Title: Fubp1, Far upstream element-binding protein 1, Mus musculus [Q91WJ8] (entries 1 to 227 of 454)

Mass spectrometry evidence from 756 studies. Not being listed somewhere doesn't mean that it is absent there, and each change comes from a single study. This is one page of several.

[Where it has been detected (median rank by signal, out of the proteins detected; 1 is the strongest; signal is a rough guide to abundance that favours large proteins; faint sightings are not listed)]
spermatocytes [rank 120 of 7000 (1 study)]
neocortex [rank 120 of 5100 (1 study)]
lung adenocarcinoma cells [rank 140 of 5500 (1 study)]
spermatogonia [rank 170 of 5900 (2 studies, 140 to 190)]
inhibitory forebrain neurons [rank 150 of 3800 (1 study)]
posterior presomitic mesoderm [rank 220 of 7400 (1 study)]
thymus [rank 240 of 7800 (3 studies, 220 to 400)]
anterior presomitic mesoderm [rank 240 of 7500 (1 study)]
NSC-34 cells [rank 220 of 6300 (1 study)]
somites [rank 240 of 7500 (1 study)]
retinal progenitor cells [rank 190 of 4700 (1 study)]
activated B cells [rank 250 of 7800 (2 studies, 220 to 280)]
mini-oocytes [rank 240 of 6000 (1 study)]
hepatoma cells [rank 280 of 8600 (1 study)]
pancreatic epithelial cells [rank 230 of 5400 (1 study)]
induced regulatory T cells [rank 210 of 3800 (1 study)]
neuroblastoma tumor [rank 320 of 8200 (2 studies, 300 to 340)]
embryo head [rank 320 of 7400 (1 study)]
B cells [rank 290 of 6000 (3 studies, 260 to 890)]
spleen B cells [rank 290 of 5900 (2 studies, 220 to 350)]
tail tendon [rank 180 of 2300 (1 study)]
head [rank 290 of 5800 (1 study)]
embryonic cerebral cortex [rank 300 of 6200 (2 studies, 190 to 400)]
KPK cells [rank 230 of 3700 (1 study)]
mIMCD-3 cells [rank 280 of 5100 (2 studies, 250 to 310)]
mast cells [rank 320 of 6600 (1 study)]
T cells [rank 280 of 5100 (4 studies, 140 to 490)]
Renca cells [rank 120 of 920 (1 study)]
spleen T cells [rank 240 of 3300 (1 study)]
cortical neurons (Mus musculus with West Nile virus) [rank 290 of 4800 (1 study)]
neural progenitor cells [rank 200 of 2400 (3 studies, 78 to 250)]
CD4+ T cells [rank 330 of 6100 (9 studies, middle half 210 to 440)]
CD8+ T cells [rank 360 of 6500 (15 studies, middle half 280 to 520)]
blood progenitor cells [rank 410 of 8300 (1 study)]
glomeruli [rank 440 of 9700 (1 study)]
bone marrow pro/pre-B cells [rank 300 of 4200 (1 study)]
lymph node T cells [rank 400 of 7000 (1 study)]
cardiac outflow tract [rank 380 of 6200 (1 study)]
leukemia stem cells [rank 380 of 6100 (2 studies, 300 to 450)]
Th17 cells [rank 330 of 4600 (2 studies, 310 to 360)]
B16-F10 cells [rank 430 of 7400 (1 study)]
hematopoietic stem cells [rank 200 of 1500 (3 studies, 160 to 500)]
neural stem cells [rank 300 of 3600 (4 studies, 100 to 450)]
marginal zone B cells [rank 360 of 4900 (1 study)]
naive CD8+ T cells [rank 350 of 4700 (2 studies, 140 to 560)]
splenic marginal zone B cells [rank 360 of 4900 (1 study)]
cytotoxic T cells [rank 420 of 6600 (5 studies, 380 to 480)]
ovary [rank 440 of 6900 (2 studies, 420 to 470)]
BV-2 cells [rank 420 of 6000 (5 studies, 390 to 1200)]
naive CD4+ T cells [rank 320 of 3500 (4 studies, 180 to 450)]
muscle stem cells [rank 410 of 5900 (2 studies, 300 to 530)]
cortical cultures [rank 280 of 2700 (2 studies, 69 to 500)]
peritoneal mast cells [rank 380 of 4700 (1 study)]
splenic CD4+ T cells [rank 230 of 1700 (1 study)]
peritoneal exudate cells [rank 400 of 4700 (1 study)]
KP-1 cells [rank 350 of 3600 (1 study)]
spinal cord neural stem cells [rank 420 of 5400 (1 study)]
Hoxb8-FL cells [rank 300 of 2600 (1 study)]
cortical neurons [rank 400 of 4900 (9 studies, middle half 220 to 1000)]
lung tumor [rank 410 of 5000 (2 studies, 200 to 620)]
blood basophils [rank 360 of 3700 (1 study)]
pre-B cells [rank 320 of 3000 (2 studies, 280 to 360)]
MutuDC cells [rank 480 of 6400 (1 study)]
embryonic stem cells [rank 430 of 4900 (26 studies, middle half 370 to 560)]
activated splenocytes [rank 430 of 5000 (1 study)]
microglia [rank 480 of 6000 (9 studies, middle half 360 to 640)]
CT26 cells [rank 280 of 2100 (1 study)]
Neuro-2a cells [rank 450 of 5200 (4 studies, 280 to 470)]
NIH-3T3 cells [rank 420 of 4600 (8 studies, middle half 380 to 520)]
preMegE bone marrow progenitors [rank 410 of 4200 (1 study)]
NCU10K cells [rank 380 of 3600 (1 study)]
RAW264.7 cells [rank 440 of 4900 (5 studies, 300 to 790)]
dendritic cells [rank 160 of 560 (1 study)]
ML-1 cells [rank 550 of 7000 (1 study)]
cecal submucosal edema [rank 300 of 2100 (1 study)]
gastruloids [rank 480 of 5000 (1 study)]
spleen [rank 530 of 6100 (13 studies, middle half 460 to 580)]
muscle satellite cells [rank 350 of 2700 (1 study)]
T-cell blasts [rank 440 of 4100 (1 study)]
fibroblasts [rank 540 of 6400 (2 studies, 480 to 610)]
pluripotent stem cells [rank 570 of 7000 (1 study)]
activated CD4+ T cells [rank 470 of 4600 (2 studies, 440 to 500)]
kidney glomerulus [rank 650 of 8800 (1 study)]
pancreatic cancer cells [rank 590 of 7100 (1 study)]
Ba/F3 cells [rank 490 of 4900 (3 studies, 470 to 1100)]
lineage-negative bone marrow cells [rank 450 of 4000 (1 study)]
cortical projection neurons [rank 270 of 1400 (1 study)]
cortical cultures (Mus musculus with Human alphaherpesvirus 1) [rank 460 of 4100 (1 study)]
bEnd.3 cells [rank 530 of 5300 (2 studies, 440 to 620)]
Hoxb8 progenitor cells [rank 500 of 4800 (1 study)]
neural retina [rank 590 of 6200 (2 studies, 530 to 640)]
Pfa1 cells [rank 470 of 4100 (1 study)]
preCFU-E bone marrow progenitors [rank 490 of 4400 (1 study)]
kidney medullary cells [rank 490 of 4200 (1 study)]
MPC3 cells [rank 380 of 2500 (1 study)]
femur [rank 460 of 3700 (2 studies, 400 to 520)]
pancreatic islets [rank 570 of 5700 (6 studies, 250 to 1200)]
immortalized bone marrow-derived macrophages [rank 500 of 4400 (5 studies, 340 to 610)]
spinal cord stem cell cultures [rank 540 of 4900 (1 study)]
alveolar type 2 cells [rank 470 of 3700 (1 study)]
round spermatids [rank 600 of 6100 (2 studies, 230 to 980)]
RAW264.7 cells (Mus musculus with Streptococcus suis) [rank 410 of 2800 (1 study)]
forebrain excitatory neurons [rank 530 of 4700 (1 study)]
MEF cells [rank 560 of 5100 (1 study)]
IMG microglial cells [rank 690 of 7700 (2 studies, 620 to 760)]
lens [rank 440 of 3100 (2 studies, 350 to 540)]
pancreatic beta cells [rank 420 of 2700 (2 studies, 290 to 540)]
small cell lung cancer cells [rank 630 of 5700 (1 study)]
BMA3.1A7 cells [rank 620 of 5500 (1 study)]
fetal liver HSPCs [rank 510 of 3800 (1 study)]
liver sinusoidal endothelial cells [rank 680 of 6500 (1 study)]
AML cells [rank 640 of 5600 (1 study)]
Pfa1 embryonic fibroblasts [rank 380 of 1900 (1 study)]
lung fibroblasts [rank 730 of 7100 (1 study)]
lung endothelial cells [rank 260 of 900 (1 study)]
N9 microglia [rank 690 of 6300 (1 study)]
pelvis [rank 680 of 6100 (1 study)]
hematopoietic progenitor cells [rank 720 of 6600 (1 study)]
B16 cells [rank 670 of 5600 (1 study)]
blastocyst [rank 590 of 4300 (4 studies, 350 to 770)]
forearm bone [rank 720 of 6400 (1 study)]
intestinal crypts [rank 580 of 4100 (1 study)]
intestinal organoids [rank 620 of 4600 (3 studies, 300 to 840)]
colon (Mus musculus with Citrobacter rodentium) [rank 630 of 4700 (1 study)]
intestine [rank 810 of 7600 (3 studies, 400 to 940)]
mammary tumor cells [rank 490 of 2800 (2 studies, 220 to 770)]
cerebellum [rank 570 of 3600 (11 studies, middle half 550 to 910)]
abscess interface (Mus musculus with Staphylococcus aureus) [rank 440 of 2200 (1 study)]
thalamus [rank 890 of 8800 (1 study)]
E0771 cells [rank 740 of 6000 (1 study)]
AML12 cells [rank 610 of 4100 (3 studies, 490 to 680)]
jejunum [rank 720 of 5400 (3 studies, 610 to 2000)]
skin fibroblasts [rank 720 of 5400 (1 study)]
intestinal epithelial cells [rank 840 of 7300 (1 study)]
embryo [rank 720 of 5400 (2 studies, 400 to 1100)]
LLC cells [rank 730 of 5500 (1 study)]
liver endothelial cells [rank 630 of 4100 (1 study)]
glomerular endothelial cells [rank 630 of 4000 (1 study)]
podocytes [rank 740 of 5500 (2 studies, 360 to 1100)]
retina [rank 610 of 3800 (14 studies, middle half 500 to 690)]
large intestine [rank 860 of 7300 (1 study)]
bone marrow inflammatory monocytes [rank 830 of 6700 (1 study)]
macrophages [rank 760 of 5500 (2 studies, 480 to 1000)]
immortalized macrophages [rank 730 of 4900 (1 study)]
embryonic fibroblasts [rank 720 of 4800 (26 studies, middle half 460 to 960)]
bone marrow monocytes [rank 660 of 4100 (1 study)]
cortical astrocytes [rank 840 of 6500 (1 study)]
MH22a cells [rank 830 of 6300 (1 study)]
cortical GFP-negative cells [rank 660 of 3900 (2 studies, 570 to 750)]
pancreatic cancer organoids [rank 760 of 5100 (1 study)]
cone photoreceptors [rank 370 of 1100 (1 study)]
midbrain [rank 780 of 5100 (1 study)]
heart endothelial cells [rank 320 of 820 (1 study)]
primary myoblasts [rank 780 of 5000 (2 studies, 750 to 820)]
LM3 cells [rank 840 of 5800 (1 study)]
kidney cortex [rank 470 of 1800 (1 study)]
colon epithelium (Mus musculus with Citrobacter rodentium) [rank 900 of 6300 (1 study)]
activated T cells [rank 550 of 2300 (1 study)]
olfactory bulb [rank 700 of 3600 (3 studies, 560 to 920)]
dentate gyrus granule cell layer [rank 720 of 3700 (1 study)]
Hepa 1-6 cells [rank 920 of 6100 (2 studies, 860 to 980)]
J774A.1 cells [rank 910 of 5900 (1 study)]
rod photoreceptors [rank 380 of 1100 (1 study)]
hippocampal neurons [rank 1000 of 7300 (2 studies, 820 to 1300)]
iKras PDAC cells [rank 870 of 5100 (1 study)]
osteoclasts [rank 710 of 3400 (1 study)]
CLU177 cells [rank 780 of 4100 (1 study)]
glomerulus [rank 790 of 4200 (5 studies, 340 to 1400)]
peritoneal macrophages [rank 1000 of 6800 (1 study)]
Th2 cells [rank 1000 of 7200 (2 studies, 480 to 1600)]
splenic red pulp macrophages [rank 990 of 6400 (1 study)]
colon epithelial cells [rank 950 of 5800 (4 studies, 650 to 1300)]
renal proximal tubule cells [rank 560 of 2000 (1 study)]
gonadal white adipocytes [rank 1100 of 7600 (1 study)]
blood myeloid cells [rank 980 of 6000 (1 study)]
testis [rank 950 of 5500 (8 studies, middle half 730 to 1000)]
C2C12 cells [rank 1100 of 7200 (1 study)]
back skin [rank 770 of 3600 (1 study)]
sublingual gland [rank 800 of 3900 (1 study)]
stomach [rank 1100 of 7700 (3 studies, 860 to 1400)]
Paneth cells [rank 880 of 4600 (1 study)]
Paneth cells (Mus musculus with Salmonella enterica) [rank 890 of 4600 (1 study)]
CGR8 cells [rank 1000 of 6000 (1 study)]
full-grown oocytes [rank 770 of 3200 (2 studies, 680 to 850)]
bone marrow stromal cells [rank 380 of 800 (1 study)]
GT1-7 cells [rank 840 of 3700 (1 study)]
lung [rank 1000 of 5400 (20 studies, middle half 860 to 1300)]
colon crypt stem cells [rank 560 of 1600 (1 study)]
distal colon [rank 1100 of 6000 (1 study)]
gonadal adipose tissue [rank 1100 of 6400 (1 study)]
kidney abscess (Mus musculus with Staphylococcus aureus) [rank 650 of 2100 (1 study)]
LSK hematopoietic stem and progenitor cells [rank 560 of 1500 (1 study)]
proximal colon [rank 1100 of 5900 (1 study)]
lung neutrophils [rank 910 of 4000 (2 studies, 840 to 980)]
γδT17 cells [rank 1100 of 6100 (1 study)]
diaphragm [rank 1100 of 6100 (1 study)]
alveolar macrophages [rank 920 of 4000 (1 study)]
bone marrow [rank 970 of 4400 (4 studies, 550 to 1100)]
oocytes [rank 780 of 2800 (6 studies, 220 to 1100)]
bone marrow-derived macrophages [rank 1100 of 5100 (11 studies, middle half 850 to 1400)]
visceral adipose tissue [rank 1200 of 6300 (2 studies, 290 to 2100)]
Y1 cells [rank 880 of 3400 (1 study)]
forepaw [rank 890 of 3500 (1 study)]
hepatocytes [rank 1100 of 5300 (4 studies, 480 to 1800)]
forebrain [rank 1000 of 4700 (2 studies, 980 to 1100)]
type II pneumocytes [rank 620 of 1600 (1 study)]
subcutaneous white adipose tissue [rank 1200 of 6100 (3 studies, 1000 to 1300)]
C2C12 myotubes [rank 940 of 3700 (4 studies, 530 to 2200)]
MII oocytes [rank 1100 of 5200 (3 studies, 1100 to 1400)]
frontal cortex [rank 1100 of 5400 (2 studies, 950 to 1400)]
late 2-cell embryo [rank 1100 of 5200 (2 studies)]
ileum [rank 980 of 3800 (2 studies, 960 to 1000)]
dorsal root ganglion macrophages [rank 680 of 1900 (1 study)]
subcutaneous adipose tissue [rank 1300 of 6200 (2 studies, 450 to 2100)]
pericytes [rank 1100 of 5000 (1 study)]
bone marrow neutrophils [rank 1000 of 4000 (3 studies, 540 to 1400)]
bone marrow-derived dendritic cells [rank 910 of 3200 (1 study)]
primary hepatocytes [rank 1100 of 4900 (2 studies, 590 to 1700)]
skin [rank 830 of 2700 (3 studies, 660 to 1800)]
prefrontal cortex [rank 1200 of 5600 (4 studies, 830 to 1500)]
Hoxb8-derived macrophages [rank 1200 of 5100 (2 studies, 1100 to 1200)]
colon absorptive progenitor cells [rank 660 of 1600 (1 study)]
cochlea [rank 590 of 1300 (1 study)]
kidney tubules [rank 1300 of 6100 (2 studies, 1100 to 1400)]
late 1-cell embryo [rank 1200 of 5200 (2 studies, 1100 to 1300)]
small intestine [rank 1300 of 6000 (2 studies, 870 to 1700)]
mesangial cells [rank 990 of 3500 (1 study)]